Adenylate kinase 2, mitochondrial (Ak2), Mus musculus [Q9WTP6] (entries 1 to 261 of 523)

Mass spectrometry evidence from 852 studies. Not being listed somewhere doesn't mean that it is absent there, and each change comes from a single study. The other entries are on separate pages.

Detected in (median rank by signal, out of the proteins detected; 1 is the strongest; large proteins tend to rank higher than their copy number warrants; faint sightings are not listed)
primary hepatocytes: rank 110 of 4900 (2 studies, 71 to 140)
kidney tubules: rank 120 of 6100 (2 studies, 110 to 120)
sperm: rank 110 of 4200 (3 studies, 89 to 250)
adipose tissue: rank 130 of 6500 (1 study)
late 2-cell embryo: rank 120 of 5200 (2 studies, 120 to 130)
late 1-cell embryo: rank 130 of 5200 (2 studies, 120 to 130)
MEF cells: rank 130 of 5100 (1 study)
gonadal adipose tissue: rank 150 of 6400 (1 study)
intestinal epithelial cells: rank 170 of 7300 (1 study)
hepatocytes: rank 130 of 3600 (6 studies, 66 to 450)
visceral adipose tissue: rank 170 of 6300 (2 studies, 83 to 260)
small intestine epithelium: rank 140 of 4200 (2 studies, 110 to 170)
subcutaneous white adipose tissue: rank 180 of 6100 (3 studies, 170 to 220)
gonadal white adipocytes: rank 200 of 7600 (1 study)
brown adipose tissue: rank 150 of 3800 (12 studies, middle half 130 to 160)
subcutaneous adipose tissue: rank 200 of 6200 (2 studies, 120 to 270)
oocytes and preimplantation embryos: rank 130 of 2600 (1 study)
MII oocytes: rank 160 of 3800 (4 studies, 140 to 210)
Y1 cells: rank 160 of 3400 (1 study)
hepatoma cells: rank 250 of 8600 (1 study)
intestinal organoids: rank 190 of 4600 (3 studies, 120 to 620)
mini-oocytes: rank 220 of 6000 (1 study)
pancreatic epithelial cells: rank 210 of 5400 (1 study)
liver: rank 190 of 4400 (98 studies, middle half 140 to 260)
mast cells: rank 240 of 6600 (1 study)
round spermatids: rank 230 of 6100 (2 studies, 200 to 260)
full-grown oocytes: rank 170 of 3200 (2 studies, 130 to 220)
osteoclasts: rank 180 of 3400 (1 study)
epididymal white adipose tissue: rank 210 of 4800 (5 studies, 140 to 270)
J774A.1 cells: rank 240 of 5900 (1 study)
tendon: rank 190 of 3600 (1 study)
colon epithelial cells: rank 230 of 4700 (5 studies, 130 to 1400)
BV-2 cells: rank 260 of 6000 (5 studies, 210 to 350)
orthotopic ovarian tumor: rank 100 of 930 (1 study)
hematopoietic stem cells: rank 130 of 1500 (3 studies, 110 to 280)
embryonic cerebral cortex: rank 270 of 6200 (2 studies, 150 to 390)
lymph node T cells: rank 300 of 7000 (1 study)
mIMCD-3 cells: rank 250 of 5100 (2 studies, 130 to 370)
leukemia stem cells: rank 280 of 6100 (2 studies, 170 to 380)
KP-1 cells: rank 220 of 3600 (1 study)
pluripotent stem cells: rank 310 of 7000 (1 study)
AML cells: rank 280 of 5600 (1 study)
monocytic MDSCs: rank 160 of 1900 (1 study)
jejunum: rank 250 of 4500 (4 studies, 220 to 2600)
colon epithelium (Mus musculus with Citrobacter rodentium): rank 310 of 6300 (1 study)
left ventricle: rank 270 of 4600 (7 studies, 170 to 1000)
forearm bone: rank 320 of 6400 (1 study)
BMA3.1A7 cells: rank 300 of 5500 (1 study)
germinal vesicle oocytes: rank 250 of 3800 (2 studies, 200 to 300)
neuroblastoma tumor: rank 370 of 8200 (2 studies)
Neuro-2a cells: rank 300 of 5200 (4 studies, 210 to 470)
E0771 cells: rank 320 of 6000 (1 study)
pelvis: rank 330 of 6100 (1 study)
large intestine: rank 360 of 7300 (1 study)
small intestine: rank 300 of 5200 (3 studies, 62 to 580)
Th2 cells: rank 360 of 7200 (2 studies, 340 to 390)
morula: rank 210 of 2400 (4 studies, 140 to 670)
blastocyst: rank 280 of 4200 (5 studies, 87 to 410)
peritoneal mast cells: rank 300 of 4700 (1 study)
Renca cells: rank 140 of 920 (1 study)
KPK cells: rank 280 of 3700 (1 study)
kidney: rank 310 of 4600 (29 studies, middle half 260 to 430)
fetal liver HSPCs: rank 290 of 3800 (1 study)
colonic mucus: rank 180 of 1500 (1 study)
4-cell embryo: rank 200 of 1700 (4 studies, 120 to 460)
8-cell embryo: rank 210 of 1900 (4 studies, 140 to 410)
diaphragm: rank 380 of 6100 (1 study)
right ventricle: rank 340 of 4800 (4 studies, 270 to 980)
embryo: rank 370 of 5400 (2 studies, 98 to 640)
cardiac outflow tract: rank 400 of 6200 (1 study)
ovary: rank 420 of 6900 (2 studies, 280 to 570)
marginal zone B cells: rank 360 of 4900 (1 study)
splenic marginal zone B cells: rank 360 of 4900 (1 study)
spermatocytes: rank 440 of 7000 (1 study)
NSC-34 cells: rank 430 of 6300 (1 study)
blood progenitor cells: rank 490 of 8300 (1 study)
pancreatic cancer cells: rank 460 of 7100 (1 study)
splenic red pulp macrophages: rank 440 of 6400 (1 study)
cecum: rank 360 of 4200 (1 study)
proximal colon: rank 430 of 5900 (1 study)
2-cell embryo: rank 240 of 1800 (2 studies, 200 to 280)
Hoxb8-FL cells: rank 290 of 2600 (1 study)
1-cell embryo: rank 250 of 2000 (2 studies, 180 to 320)
distal colon: rank 440 of 6000 (1 study)
immortalized macrophages: rank 330 of 3400 (2 studies, 280 to 390)
hematopoietic progenitor cells: rank 470 of 6600 (1 study)
Paneth cells: rank 390 of 4600 (1 study)
B16 cells: rank 430 of 5600 (1 study)
calvaria: rank 390 of 4600 (1 study)
Paneth cells (Mus musculus with Salmonella enterica): rank 400 of 4600 (1 study)
intestine: rank 460 of 6000 (4 studies, 150 to 1300)
LSK hematopoietic stem and progenitor cells: rank 230 of 1500 (1 study)
activated splenocytes: rank 430 of 5000 (1 study)
activated B cells: rank 530 of 7800 (2 studies, 490 to 570)
renal proximal tubule cells: rank 270 of 2000 (1 study)
RAW264.7 cells: rank 420 of 4900 (5 studies, 320 to 1300)
thymus: rank 540 of 7800 (3 studies, 440 to 570)
gastric epithelial cells: rank 400 of 4400 (1 study)
muscle satellite cells: rank 320 of 2700 (1 study)
preCFU-E bone marrow progenitors: rank 420 of 4400 (1 study)
pre-B cells: rank 340 of 3000 (2 studies, 280 to 410)
left atrium: rank 460 of 5300 (2 studies, 420 to 490)
pancreatic cancer organoids: rank 450 of 5100 (1 study)
colon absorptive progenitor cells: rank 260 of 1600 (1 study)
embryonic stem cells: rank 450 of 4900 (26 studies, middle half 320 to 630)
stomach: rank 560 of 7700 (3 studies, 470 to 740)
colon enterocytes: rank 250 of 1500 (1 study)
heart: rank 380 of 3300 (39 studies, middle half 320 to 480)
Ba/F3 cells: rank 460 of 4900 (3 studies, 460 to 570)
GT1-7 cells: rank 410 of 3700 (1 study)
granulosa cells: rank 380 of 3200 (1 study)
colon (Mus musculus with Citrobacter rodentium): rank 460 of 4700 (1 study)
retinal progenitor cells: rank 460 of 4700 (1 study)
T cells: rank 490 of 5100 (4 studies, 210 to 650)
immortalized bone marrow-derived macrophages: rank 460 of 4400 (5 studies, 220 to 600)
bone marrow neutrophils: rank 430 of 3700 (4 studies, 330 to 1300)
astrocytes: rank 580 of 6800 (2 studies, 290 to 870)
small cell lung cancer cells: rank 530 of 5700 (1 study)
gastruloids: rank 500 of 5000 (1 study)
colon crypt stem cells: rank 290 of 1600 (1 study)
spleen: rank 570 of 6300 (12 studies, middle half 460 to 690)
right atrium: rank 530 of 5500 (2 studies, 520 to 550)
reprogrammed hepatocytes: rank 450 of 3800 (1 study)
bone marrow-derived dendritic cells (Mus musculus with Murine coronavirus): rank 370 of 2600 (1 study)
spinal cord stem cell cultures: rank 510 of 4900 (1 study)
cortical cultures: rank 370 of 2700 (2 studies, 210 to 540)
oocytes: rank 320 of 2000 (9 studies, middle half 210 to 400)
spermatogonia: rank 560 of 5900 (2 studies, 440 to 690)
preMegE bone marrow progenitors: rank 480 of 4200 (1 study)
muscle-tendon junction: rank 430 of 3400 (1 study)
heart left ventricle: rank 400 of 2900 (7 studies, 270 to 1200)
pancreatic beta cells: rank 390 of 2700 (2 studies, 120 to 650)
heart infarct border zone: rank 410 of 2900 (1 study)
cortical cultures (Mus musculus with Human alphaherpesvirus 1): rank 490 of 4100 (1 study)
fibroblasts: rank 620 of 6400 (2 studies, 610 to 630)
NIH-3T3 cells: rank 510 of 4300 (9 studies, middle half 460 to 790)
CD4+ T cells: rank 620 of 6100 (9 studies, middle half 460 to 740)
kidney medullary cells: rank 510 of 4200 (1 study)
CLU177 cells: rank 510 of 4100 (1 study)
LLC cells: rank 590 of 5500 (1 study)
B cells: rank 620 of 6000 (3 studies, 480 to 970)
LM3 cells: rank 620 of 5800 (1 study)
Th17 cells: rank 550 of 4600 (2 studies, 350 to 750)
PMJ2-R cells: rank 160 of 370 (1 study)
N9 microglia: rank 650 of 6300 (1 study)
cortical projection neurons: rank 310 of 1400 (1 study)
cardiomyocytes: rank 330 of 1600 (4 studies, 300 to 360)
colon secretory progenitor cells: rank 280 of 1100 (1 study)
spleen B cells: rank 640 of 5900 (2 studies, 630 to 650)
femur: rank 510 of 3700 (2 studies, 290 to 730)
colon: rank 480 of 3300 (12 studies, middle half 370 to 530)
blood basophils: rank 510 of 3700 (1 study)
reticulocytes: rank 380 of 2000 (1 study)
iKras PDAC cells: rank 610 of 5100 (1 study)
pancreas: rank 600 of 4800 (4 studies, 410 to 620)
CD8+ T cells: rank 700 of 6500 (15 studies, middle half 530 to 890)
lens: rank 480 of 3100 (2 studies, 400 to 570)
primary myoblasts: rank 620 of 5000 (2 studies, 390 to 850)
macrophages: rank 660 of 5500 (2 studies, 530 to 780)
3T3-L1 adipocytes: rank 480 of 3000 (1 study)
metaphase II oocytes: rank 360 of 1600 (1 study)
intestinal juice: rank 170 of 360 (1 study)
neural stem cells: rank 530 of 3600 (4 studies, 440 to 610)
kidney cortex: rank 370 of 1700 (2 studies, 220 to 520)
head: rank 680 of 5800 (1 study)
embryonic fibroblasts: rank 630 of 4800 (26 studies, middle half 510 to 730)
peritoneal exudate cells: rank 620 of 4700 (1 study)
Hoxb8 progenitor cells: rank 620 of 4800 (1 study)
bone marrow inflammatory monocytes: rank 740 of 6700 (1 study)
bone marrow: rank 470 of 2600 (5 studies, 430 to 720)
Hoxb8-derived macrophages: rank 650 of 5100 (2 studies, 400 to 900)
C2C12 myotubes: rank 560 of 3700 (4 studies, 240 to 720)
IMG microglial cells: rank 810 of 7700 (2 studies, 770 to 850)
testis: rank 640 of 4800 (10 studies, middle half 330 to 660)
cytotoxic T cells: rank 760 of 6600 (5 studies, 720 to 980)
inhibitory forebrain neurons: rank 580 of 3800 (1 study)
C2C12 myoblasts: rank 390 of 1700 (1 study)
lung tumor: rank 670 of 5000 (2 studies, 470 to 860)
bone marrow pro/pre-B cells: rank 610 of 4200 (1 study)
C2C12 cells: rank 750 of 6100 (2 studies, 490 to 1000)
mammary tumor cells: rank 510 of 2800 (2 studies, 490 to 520)
bone marrow monocytes: rank 620 of 4100 (1 study)
kidney glomerulus: rank 910 of 8800 (1 study)
synovial fluid cells: rank 550 of 3100 (1 study)
gonadal white adipose tissue: rank 320 of 1000 (1 study)
anterior presomitic mesoderm: rank 870 of 7500 (1 study)
somites: rank 870 of 7500 (1 study)
lung adenocarcinoma cells: rank 750 of 5500 (1 study)
liver-recruited macrophages: rank 690 of 4600 (1 study)
back skin: rank 610 of 3600 (1 study)
MutuDC cells: rank 810 of 6400 (1 study)
cardiac endothelial cells: rank 470 of 2100 (1 study)
colon tuft cells: rank 300 of 830 (1 study)
bone marrow-derived dendritic cells: rank 550 of 2900 (2 studies, 420 to 690)
aorta: rank 550 of 2800 (6 studies, 360 to 1800)
NCU10K cells: rank 630 of 3600 (1 study)
soleus muscle: rank 690 of 4200 (7 studies, 600 to 1000)
posterior presomitic mesoderm: rank 910 of 7400 (1 study)
γδT17 cells: rank 840 of 6100 (1 study)
AML12 cells: rank 690 of 4100 (3 studies, 550 to 920)
paw skin: rank 910 of 6900 (2 studies, 480 to 1300)
abscess interface (Mus musculus with Staphylococcus aureus): rank 510 of 2200 (1 study)
CGR8 cells: rank 850 of 6000 (1 study)
forepaw: rank 650 of 3500 (1 study)
liver sinusoidal endothelial cells: rank 900 of 6500 (1 study)
bone marrow-derived macrophages: rank 680 of 3600 (13 studies, middle half 550 to 850)
muscle: rank 680 of 3500 (2 studies, 650 to 710)
pericytes: rank 830 of 5000 (1 study)
intestinal crypts: rank 720 of 3800 (2 studies, 120 to 1300)
microglia: rank 860 of 5200 (9 studies, middle half 710 to 1000)
type II pneumocytes: rank 480 of 1600 (1 study)
rectus femoris muscle: rank 620 of 2700 (1 study)
MPC3 cells: rank 600 of 2500 (1 study)
T-cell blasts: rank 770 of 4100 (1 study)
pancreatic islets: rank 920 of 5700 (6 studies, 720 to 1300)
kidney abscess (Mus musculus with Staphylococcus aureus): rank 560 of 2100 (1 study)
CT26 cells: rank 560 of 2100 (1 study)
spinal cord neural stem cells: rank 900 of 5400 (1 study)
ileum: rank 490 of 1600 (3 studies, 460 to 700)
glomerulus: rank 800 of 4200 (5 studies, 320 to 1200)
cultured microglia: rank 1000 of 7000 (1 study)
Pfa1 embryonic fibroblasts: rank 540 of 1900 (1 study)
lymph node fibroblastic reticular cells: rank 650 of 2800 (1 study)
submandibular gland: rank 770 of 3900 (1 study)
RAW264.7 cells (Mus musculus with Streptococcus suis): rank 660 of 2800 (1 study)
lung neutrophils: rank 790 of 4000 (2 studies, 540 to 1000)
sublingual gland: rank 780 of 3900 (1 study)
peritoneal macrophages: rank 1100 of 6800 (1 study)
cortical neurons: rank 960 of 5500 (7 studies, 550 to 1900)
brain endothelial cells: rank 850 of 4300 (5 studies, 760 to 1200)
EpH4 cells: rank 560 of 1800 (1 study)
spleen T cells: rank 770 of 3300 (1 study)
glomeruli: rank 1300 of 9700 (1 study)
skin: rank 690 of 2600 (4 studies, 610 to 860)
skin fibroblasts: rank 990 of 5400 (1 study)
extensor digitorum longus muscle: rank 790 of 3400 (2 studies, 620 to 960)
embryo head: rank 1200 of 7400 (1 study)
ileum (Mus musculus with Schistosoma mansoni): rank 450 of 1100 (1 study)
induced regulatory T cells: rank 850 of 3800 (1 study)
Pfa1 cells: rank 890 of 4100 (1 study)
alveolar type 2 cells: rank 850 of 3700 (1 study)
splenic CD4+ T cells: rank 580 of 1700 (1 study)
neocortex: rank 1000 of 5100 (1 study)
MIN6 cells: rank 1100 of 5600 (2 studies, 1000 to 1100)
cortical thymic epithelial cells: rank 770 of 2900 (1 study)
cortical GFP-negative cells: rank 900 of 3900 (2 studies, 880 to 910)
cortical neurons (Mus musculus with West Nile virus): rank 1000 of 4800 (1 study)
Purkinje cells: rank 760 of 2600 (1 study)
gastrocnemius muscle: rank 860 of 3400 (5 studies, 270 to 1400)
cultured hippocampal neurons: rank 980 of 4400 (1 study)
neural progenitor cells: rank 720 of 2400 (3 studies, 600 to 890)
quadriceps muscle: rank 830 of 3100 (3 studies, 700 to 1400)
alveolar macrophages: rank 960 of 4000 (1 study)
lung: rank 1100 of 5700 (19 studies, middle half 880 to 1400)
preosteoclasts: rank 1100 of 5600 (1 study)
activated T cells: rank 730 of 2300 (1 study)
intestinal dendritic cells: rank 370 of 580 (1 study)
skeletal muscle: rank 910 of 3300 (13 studies, middle half 690 to 970)
skeletal muscle fibers: rank 650 of 1700 (2 studies, 520 to 780)
lacrimal gland: rank 620 of 1500 (1 study)
prostate: rank 910 of 3100 (2 studies, 800 to 1000)